== Schizosaccharomyces pombe SPBP16F5.05c Ankyrin repeat-containing protein P16F5.05c [Q9HFE7] ==

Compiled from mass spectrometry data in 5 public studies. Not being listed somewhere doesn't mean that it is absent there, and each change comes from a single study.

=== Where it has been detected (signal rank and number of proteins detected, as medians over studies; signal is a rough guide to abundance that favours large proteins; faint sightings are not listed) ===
• cultured cells	rank 1300 of 2400 (3 studies, 1300 to 1400)

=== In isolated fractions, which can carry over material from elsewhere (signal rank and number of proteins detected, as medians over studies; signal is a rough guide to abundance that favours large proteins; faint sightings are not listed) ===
• cultured cells, culture medium	rank 630 of 2800 (1 study)

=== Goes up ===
• Schizosaccharomyces pombe whole-cell lysates; phosphate-free medium for 24 h vs before starvation: 1.7×

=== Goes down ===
• culture medium of Schizosaccharomyces pombe cells grown in defined synthetic medium for 12 h; phosphate starvation for 12 h vs phosphate-replete medium: 1.6× (n=3)